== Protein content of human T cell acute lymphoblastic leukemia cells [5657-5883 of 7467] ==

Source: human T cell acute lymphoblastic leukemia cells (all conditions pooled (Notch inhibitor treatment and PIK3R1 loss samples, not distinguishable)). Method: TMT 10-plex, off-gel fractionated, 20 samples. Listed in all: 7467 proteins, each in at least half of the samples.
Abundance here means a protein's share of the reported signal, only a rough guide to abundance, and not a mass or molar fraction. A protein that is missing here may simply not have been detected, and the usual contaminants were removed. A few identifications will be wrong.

Rank	Gene	Protein	Abundance (ppm)	Detected in
5657	CNPY4	Protein canopy homolog 4	3.1	18/20
5658	PGGHG	Protein-glucosylgalactosylhydroxylysine glucosidase	3.1	20/20
5659	REEP4	Receptor expression-enhancing protein 4	3.1	20/20
5660	SDHAF3	Succinate dehydrogenase assembly factor 3, mitochondrial	3.1	20/20
5661	POLE4	DNA polymerase epsilon subunit 4	3.1	20/20
5662	LYSMD3	LysM and putative peptidoglycan-binding domain-containing protein 3	3.1	20/20
5663	PDK1	[Pyruvate dehydrogenase (acetyl-transferring)] kinase isozyme 1, mitochondrial	3.1	20/20
5664	CLK2	Dual specificity protein kinase CLK2	3.1	20/20
5665	BLOC1S6	Biogenesis of lysosome-related organelles complex 1 subunit 6	3.1	20/20
5666	SECISBP2L	Selenocysteine insertion sequence-binding protein 2-like	3.1	20/20
5667	CMIP	C-Maf-inducing protein	3.1	20/20
5668	PRR11	Proline-rich protein 11	3.1	20/20
5669	TMED3	Transmembrane emp24 domain-containing protein 3	3.1	20/20
5670	B4GALT4	Beta-1,4-galactosyltransferase 4	3.1	20/20
5671	RPS6KB2	Ribosomal protein S6 kinase beta-2	3.1	20/20
5672	DENND4B	DENN domain-containing protein 4B	3.1	20/20
5673	CTSG	Cathepsin G	3.1	20/20
5674	TNKS2	Poly [ADP-ribose] polymerase tankyrase-2	3.1	20/20
5675	ITGAL	Integrin alpha-L	3.1	20/20
5676	NADSYN1	Glutamine-dependent NAD(+) synthetase	3.1	20/20
5677	GFAP	Glial fibrillary acidic protein	3.1	20/20
5678	RNF41	E3 ubiquitin-protein ligase NRDP1	3.1	20/20
5679	RANBP10	Ran-binding protein 10	3.1	20/20
5680	C20orf112	Nucleolar protein 4-like	3.1	20/20
5681	TSSC4	U5 small nuclear ribonucleoprotein TSSC4	3.1	20/20
5682	SNAP47	Synaptosomal-associated protein 47	3.1	20/20
5683	SMIM24	Small integral membrane protein 24	3.1	20/20
5684	GTF2A1	Transcription initiation factor IIA subunit 1	3.1	20/20
5685	EEF1A2	Elongation factor 1-alpha 2	3.1	20/20
5686	SSBP4	Single-stranded DNA-binding protein 4	3.1	20/20
5687	SLC39A14	Metal cation symporter ZIP14	3.1	20/20
5688	TGIF2	Homeobox protein TGIF2	3.1	20/20
5689	KLHL11	Kelch-like protein 11	3	20/20
5690	RERE	Arginine-glutamic acid dipeptide repeats protein	3	20/20
5691	FAM120B	Constitutive coactivator of peroxisome proliferator-activated receptor gamma	3	20/20
5692	ZFTRAF1	Zinc finger TRAF-type-containing protein 1	3	20/20
5693	ICAM1	Intercellular adhesion molecule 1	3	20/20
5694	MPHOSPH9	M-phase phosphoprotein 9	3	20/20
5695	MYO1F	Unconventional myosin-If	3	20/20
5696	COA1	Cytochrome c oxidase assembly factor 1 homolog	3	10/20
5697	IFT46	Intraflagellar transport protein 46 homolog	3	20/20
5698	DPH6	Diphthine--ammonia ligase	3	20/20
5699	INTS15	Integrator complex subunit 15	3	20/20
5700	ITFG2	KICSTOR complex protein ITFG2	3	20/20
5701	TMUB2	Transmembrane and ubiquitin-like domain-containing protein 2	3	20/20
5702	FHL3	Four and a half LIM domains protein 3	3	20/20
5703	ZNF595	Zinc finger protein 595	3	20/20
5704	SLC44A1	Choline transporter-like protein 1	3	20/20
5705	STK17B	Serine/threonine-protein kinase 17B	3	20/20
5706	GZF1	GDNF-inducible zinc finger protein 1	3	20/20
5707	PNPLA2	Patatin-like phospholipase domain-containing protein 2	3	20/20
5708	FPGS	Folylpolyglutamate synthase, mitochondrial	3	20/20
5709	SH3BP5L	SH3 domain-binding protein 5-like	3	20/20
5710	CNTROB	Centrobin	3	20/20
5711	DENND6A	Protein DENND6A	3	20/20
5712	DENND1A	DENN domain-containing protein 1A	2.9	20/20
5713	YIPF3	Protein YIPF3	2.9	20/20
5714	FHOD1	FH1/FH2 domain-containing protein 1	2.9	20/20
5715	ZDHHC20	Palmitoyltransferase ZDHHC20	2.9	20/20
5716	R3HCC1	R3H and coiled-coil domain-containing protein 1	2.9	20/20
5717	ZNF420	Zinc finger protein 420	2.9	20/20
5718	CASK	Peripheral plasma membrane protein CASK	2.9	20/20
5719	F13A1	Coagulation factor XIII A chain	2.9	20/20
5720	LRR1	Leucine-rich repeat protein 1	2.9	20/20
5721	SNX30	Sorting nexin-30	2.9	20/20
5722	STX12	Syntaxin-12	2.9	20/20
5723	NMRK1	Nicotinamide riboside kinase 1	2.9	20/20
5724	DFFB	DNA fragmentation factor subunit beta	2.9	20/20
5725	ALDH3A2	Aldehyde dehydrogenase family 3 member A2	2.9	20/20
5726	ADAM17	Disintegrin and metalloproteinase domain-containing protein 17	2.9	20/20
5727	TSPAN3	Tetraspanin-3	2.9	20/20
5728	HYCC2	Hyccin 2	2.9	20/20
5729	EPC2	Enhancer of polycomb homolog 2	2.9	20/20
5730	ZNF121	Zinc finger protein 121	2.9	20/20
5731	PLXNA1	Plexin-A1	2.9	20/20
5732	EXD2	Exonuclease 3'-5' domain-containing protein 2	2.9	20/20
5733	FAM65A	Rho family-interacting cell polarization regulator 1	2.9	20/20
5734	NEDD4L	E3 ubiquitin-protein ligase	2.9	20/20
5735	C15orf40	UPF0235 protein C15orf40	2.9	20/20
5736	SCYL3	Protein-associating with the carboxyl-terminal domain of ezrin	2.9	20/20
5737	TSC22D2	TSC22 domain family protein 2	2.9	20/20
5738	MEF2D	Myocyte-specific enhancer factor 2D	2.9	20/20
5739	ZBTB43	Zinc finger and BTB domain-containing protein 43	2.9	20/20
5740	CEP20	Centrosomal protein 20	2.9	20/20
5741	SIPA1L3	Signal-induced proliferation-associated 1-like protein 3	2.9	20/20
5742	UBE2J2	Ubiquitin-conjugating enzyme E2 J2	2.9	20/20
5743	ACY3	N-acyl-aromatic-L-amino acid amidohydrolase (carboxylate-forming)	2.9	20/20
5744	NCOA4	Nuclear receptor coactivator 4	2.8	20/20
5745	BUD23	18S rRNA (guanine-N(7))-methyltransferase	2.8	20/20
5746	ZC3H3	Zinc finger CCCH domain-containing protein 3	2.8	20/20
5747	ALKBH8	tRNA (carboxymethyluridine(34)-5-O)-methyltransferase ALKBH8	2.8	20/20
5748	ZDHHC17	Palmitoyltransferase ZDHHC17	2.8	20/20
5749	NDN	Necdin	2.8	20/20
5750	INO80C	INO80 complex subunit C	2.8	20/20
5751	STX6	Syntaxin-6	2.8	20/20
5752	ADARB1	Double-stranded RNA-specific editase 1	2.8	20/20
5753	GDPD1	Lysophospholipase D GDPD1	2.8	20/20
5754	ATG4B	Cysteine protease ATG4B	2.8	20/20
5755	DOK1	Docking protein 1	2.8	20/20
5756	KBTBD4	Kelch repeat and BTB domain-containing protein 4	2.8	20/20
5757	CMTR2	Cap-specific mRNA (nucleoside-2'-O-)-methyltransferase 2	2.8	20/20
5758	KIDINS220	Kinase D-interacting substrate of 220 kDa	2.8	20/20
5759	TRAF4	TNF receptor-associated factor 4	2.8	20/20
5760	CENPL	Centromere protein L	2.8	20/20
5761	MAP4K3	Mitogen-activated protein kinase kinase kinase kinase 3	2.8	20/20
5762	MAGI1	Membrane-associated guanylate kinase, WW and PDZ domain-containing protein 1	2.8	20/20
5763	COMMD10	COMM domain containing 10, isoform CRA_b	2.8	10/20
5764	C2CD3	C2 domain-containing protein 3	2.8	20/20
5765	CDC25C	M-phase inducer phosphatase 3	2.8	20/20
5766	ZNF808	Zinc finger protein 808	2.8	20/20
5767	CAVIN1	Caveolae-associated protein 1	2.8	20/20
5768	ERF	ETS domain-containing transcription factor ERF	2.8	20/20
5769	ZNF362	Zinc finger protein 362	2.8	20/20
5770	MIB1	E3 ubiquitin-protein ligase MIB1	2.8	20/20
5771	CD28	T-cell-specific surface glycoprotein CD28	2.8	20/20
5772	TNFAIP3	Tumor necrosis factor alpha-induced protein 3	2.8	20/20
5773	RBM4B	RNA-binding protein 4B	2.8	20/20
5774	WDR54	WD repeat-containing protein 54	2.8	20/20
5775	ACBD5	Acyl-CoA-binding domain-containing protein 5	2.8	20/20
5776	STRADA	STE20-related kinase adapter protein alpha	2.8	20/20
5777	CDC25B	M-phase inducer phosphatase 2	2.8	20/20
5778	PHYKPL	5-phosphohydroxy-L-lysine phospho-lyase	2.7	20/20
5779	TUBGCP6	Gamma-tubulin complex component 6	2.7	20/20
5780	MICU2	Calcium uptake protein 2, mitochondrial	2.7	20/20
5781	TAF1C	TATA box-binding protein-associated factor RNA polymerase I subunit C	2.7	20/20
5782	GAB2	GRB2-associated-binding protein 2	2.7	20/20
5783	TIMP2	Metalloproteinase inhibitor 2	2.7	20/20
5784	RUNDC1	RUN domain-containing protein 1	2.7	20/20
5785	TNFRSF8	Tumor necrosis factor receptor superfamily member 8	2.7	20/20
5786	NANP	N-acylneuraminate-9-phosphatase	2.7	20/20
5787	TRIM44	Tripartite motif-containing protein 44	2.7	20/20
5788	ZNF646	Zinc finger protein 646	2.7	20/20
5789	PDE6D	Phosphodiesterase 6D, cGMP-specific, rod, delta, isoform CRA_a	2.7	20/20
5790	MOCS2	Molybdopterin synthase catalytic subunit	2.7	20/20
5791	NDUFAF3	NADH dehydrogenase [ubiquinone] 1 alpha subcomplex assembly factor 3	2.7	20/20
5792	PPP1R14B	Protein phosphatase 1 regulatory subunit 14B	2.7	20/20
5793	FNIP1	Folliculin-interacting protein 1	2.7	20/20
5794	GGA2	ADP-ribosylation factor-binding protein GGA2	2.7	20/20
5795	HVCN1	Voltage-gated hydrogen channel 1	2.7	20/20
5796	RAVER2	Ribonucleoprotein PTB-binding 2	2.7	20/20
5797	GPATCH2	G patch domain-containing protein 2	2.7	20/20
5798	ZFAND2B	AN1-type zinc finger protein 2B	2.7	20/20
5799	SLC39A6	Zinc transporter ZIP6	2.7	20/20
5800	CEP192	Centrosomal protein of 192 kDa	2.7	20/20
5801	SDR39U1	Epimerase family protein SDR39U1	2.7	20/20
5802	DNAJB2	DnaJ homolog subfamily B member 2	2.7	20/20
5803	IFT172	Intraflagellar transport protein 172 homolog	2.7	20/20
5804	RNF185		2.7	20/20
5805	APOBEC3G	DNA dC->dU-editing enzyme APOBEC-3G	2.7	20/20
5806	UQCC6	Ubiquinol-cytochrome c reductase complex assembly factor 6	2.7	20/20
5807	MIER3	Mesoderm induction early response protein 3	2.7	20/20
5808	URGCP	Up-regulator of cell proliferation	2.7	20/20
5809	NAV1	Neuron navigator 1	2.6	20/20
5810	CUL9	Cullin-9	2.6	20/20
5811	PNRC2	Proline-rich nuclear receptor coactivator 2	2.6	20/20
5812	SLC4A7	Sodium bicarbonate cotransporter 3	2.6	20/20
5813	CHMP6	Charged multivesicular body protein 6	2.6	20/20
5814	VKORC1	Vitamin K epoxide reductase complex subunit 1	2.6	20/20
5815	RAMAC	RNA guanine-N7 methyltransferase activating subunit	2.6	20/20
5816	PECR	Peroxisomal trans-2-enoyl-CoA reductase	2.6	20/20
5817	PITPNM2	Membrane-associated phosphatidylinositol transfer protein 2	2.6	20/20
5818	BCLAF3	BCLAF1 and THRAP3 family member 3	2.6	20/20
5819	PDE7A	High affinity 3',5'-cyclic-AMP phosphodiesterase 7A	2.6	20/20
5820	GTF2H5	General transcription factor IIH subunit 5	2.6	20/20
5821	SHPK	FGGY_N domain-containing protein	2.6	20/20
5822	EXT2	Exostosin-2	2.6	20/20
5823	MRPL18	Large ribosomal subunit protein uL18m	2.6	20/20
5824	DCAF6	DDB1- and CUL4-associated factor 6	2.6	20/20
5825	LAMTOR2	Ragulator complex protein LAMTOR2	2.6	20/20
5826	TMEM165	Putative divalent cation/proton antiporter TMEM165	2.6	20/20
5827	GPRASP2	G-protein coupled receptor-associated sorting protein 2	2.6	20/20
5828	STIM2	Stromal interaction molecule 2	2.6	20/20
5829	MKNK1	MAP kinase-interacting serine/threonine-protein kinase 1	2.6	20/20
5830	GDE1	Glycerophosphodiester phosphodiesterase 1	2.6	20/20
5831	C7orf25	UPF0415 protein C7orf25	2.6	20/20
5832	HNRNPA1L2	Heterogeneous nuclear ribonucleoprotein A1-like 2	2.6	20/20
5833	ZBTB48	Zinc finger and BTB domain-containing protein 48	2.6	20/20
5834	LTBP2	Latent-transforming growth factor beta-binding protein 2	2.6	20/20
5835	PYROXD1	Pyridine nucleotide-disulfide oxidoreductase domain-containing protein 1	2.6	20/20
5836	RAP2C	Ras-related protein Rap-2c	2.6	20/20
5837	MCFD2	Multiple coagulation factor deficiency protein 2	2.5	20/20
5838	P3H3	Prolyl 3-hydroxylase 3	2.5	20/20
5839	RRM2B	Ribonucleoside-diphosphate reductase subunit M2 B	2.5	20/20
5840	NAXD	ATP-dependent (S)-NAD(P)H-hydrate dehydratase	2.5	20/20
5841	SP2	Transcription factor Sp2	2.5	20/20
5842	APC	Adenomatous polyposis coli protein	2.5	20/20
5843	FANCG	Fanconi anemia group G protein	2.5	20/20
5844	TADA2B	Transcriptional adapter 2-beta	2.5	20/20
5845	POFUT2	GDP-fucose protein O-fucosyltransferase 2	2.5	20/20
5846	KIF3C	Kinesin-like protein	2.5	20/20
5847	MLX	Max-like protein X	2.5	20/20
5848	ERN1	Serine/threonine-protein kinase/endoribonuclease IRE1	2.5	20/20
5849	EVI2B	Protein EVI2B	2.5	20/20
5850	CHSY1	Chondroitin sulfate synthase 1	2.5	20/20
5851	NUDT3	Diphosphoinositol polyphosphate phosphohydrolase 1	2.5	20/20
5852	PALB2	Partner and localizer of BRCA2	2.5	20/20
5853	TAZ	Tafazzin family protein	2.5	20/20
5854	STK25	Serine/threonine-protein kinase 25	2.5	20/20
5855	PDLIM7	PDZ and LIM domain protein 7	2.5	20/20
5856	CDR2	Cerebellar degeneration-related protein 2	2.5	20/20
5857	TRAPPC14	Trafficking protein particle complex subunit 14	2.5	20/20
5858	WDR59	GATOR2 complex protein WDR59	2.5	20/20
5859	MALSU1	Mitochondrial assembly of ribosomal large subunit protein 1	2.5	20/20
5860	NOVA1	RNA-binding protein Nova-1	2.5	20/20
5861	COPS7A	COP9 signalosome complex subunit 7a	2.5	20/20
5862	PDF	Peptide deformylase, mitochondrial	2.5	20/20
5863	DEAF1	Deformed epidermal autoregulatory factor 1 homolog	2.4	20/20
5864	LETMD1	LETM1 domain-containing protein 1	2.4	20/20
5865	HACD1	Very-long-chain (3R)-3-hydroxyacyl-CoA dehydratase 1	2.4	20/20
5866	SSX2IP	Afadin- and alpha-actinin-binding protein	2.4	20/20
5867	HIVEP2	Transcription factor HIVEP2	2.4	20/20
5868	SFR1	Swi5-dependent recombination DNA repair protein 1 homolog	2.4	20/20
5869	ZNF865	Zinc finger protein 865	2.4	20/20
5870	NT5DC3	5'-nucleotidase domain-containing protein 3	2.4	20/20
5871	MBTD1	MBT domain-containing protein 1	2.4	20/20
5872	NKIRAS1	NF-kappa-B inhibitor-interacting Ras-like protein 1	2.4	20/20
5873	PGM1	Phosphoglucomutase-1	2.4	20/20
5874	ZNF146	Zinc finger protein OZF	2.4	20/20
5875	SARAF	Store-operated calcium entry-associated regulatory factor	2.4	20/20
5876	LRRC8A	Volume-regulated anion channel subunit LRRC8A	2.4	20/20
5877	RAP2A	Ras-related protein Rap-2a	2.4	20/20
5878	FBXO44	F-box only protein 44	2.4	20/20
5879	YY1AP1	YY1-associated protein 1	2.4	20/20
5880	KLF13	Krueppel-like factor 13	2.4	20/20
5881	HEBP2	Heme-binding protein 2	2.4	20/20
5882	RETSAT	All-trans-retinol 13,14-reductase	2.4	20/20
5883	EAF1	ELL-associated factor 1	2.4	20/20